**PA14_72770, DUF3301 domain-containing protein, Pseudomonas aeruginosa [A0A0H2ZIS5]**

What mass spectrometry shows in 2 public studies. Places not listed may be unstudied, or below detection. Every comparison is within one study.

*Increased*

- transition to carbon starvation (immediately after switch) vs 48 h nitrogen starvation — Pseudomonas aeruginosa UCBPP-PA14 cells in MOPS minimal medium — 1.9x (n=4)
- 24 h carbon starvation (after nitrogen starvation) vs 48 h nitrogen starvation — Pseudomonas aeruginosa UCBPP-PA14 cells in MOPS minimal medium — 2x (n=4)
- nutrient-replete growth vs 48 h nitrogen starvation — Pseudomonas aeruginosa UCBPP-PA14 cells in MOPS minimal medium — 3.9x (n=4)
- 6 h vs 1 h of growth — Pseudomonas aeruginosa PA14 liquid cultures — 1.5x (n=4)
- 10 h vs 1 h of growth — Pseudomonas aeruginosa PA14 liquid cultures — 1.5x (n=4)